== nifH, Nitrogenase iron protein in Zymomonas mobilis ==

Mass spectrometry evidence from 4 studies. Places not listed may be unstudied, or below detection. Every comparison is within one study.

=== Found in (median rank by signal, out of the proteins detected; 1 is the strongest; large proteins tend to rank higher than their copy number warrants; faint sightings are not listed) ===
* cultured cells; rank 520 of 1500 (4 studies, 8 to 780)

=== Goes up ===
* Zymomonas mobilis ZM4 cells grown in minimal medium with glucose vs Zymomonas mobilis ZM4 cells grown in rich medium with glucose; minimal vs rich medium, anaerobic, growth phase: quantified only in MMG anaerobic growth (n=3)
* Zymomonas mobilis ZM4 cells grown in minimal medium with glucose vs Zymomonas mobilis ZM4 cells grown in rich medium with glucose; minimal vs rich medium, anaerobic, stationary phase: quantified only in MMG anaerobic stationary (n=3)
* anaerobic minimal-medium cultures of Zymomonas mobilis ZM4 grown on glucose; ammonium-limited shift to N2 fixation (1 h) vs ammonium-replete control at 1 h: 1.7x (n=2)
* anaerobic minimal-medium cultures of Zymomonas mobilis ZM4 grown on glucose; ammonium-limited shift to N2 fixation (2 h) vs ammonium-replete control at 2 h: 3.9x (n=2)
* anaerobic minimal-medium cultures of Zymomonas mobilis ZM4 grown on glucose; 6 h vs first sample during ammonium-limited shift to N2 fixation: 5.8x (n=3)

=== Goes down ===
* Zymomonas mobilis ZM4 cultures in minimal glucose medium; oxygen exposure for 30 min vs anaerobic time zero: 1.5x (n=3)
* Zymomonas mobilis ZM4 cultures in minimal glucose medium; oxygen exposure for 60 min vs anaerobic time zero: 2.9x (n=3)
* Zymomonas mobilis ZM4 cultures in minimal glucose medium; oxygen exposure for 120 min vs anaerobic time zero: 5.6x (n=3)
* Zymomonas mobilis ZM4 cultures grown anaerobically; 25% hydrolysate vs minimal medium: 93x (n=3)
* Zymomonas mobilis ZM4 cultures grown anaerobically; 50% hydrolysate vs minimal medium: 350x (n=3)
* Zymomonas mobilis ZM4 cultures grown anaerobically; 0.6 M ethanol vs untreated minimal medium: 2.2x (n=3)
* Zymomonas mobilis ZM4 cultures grown anaerobically; 0.8 M ethanol vs untreated minimal medium: 2.4x (n=3)
* Zymomonas mobilis ZM4 cultures grown anaerobically; 0.15 M isobutanol vs untreated minimal medium: 1.8x (n=4)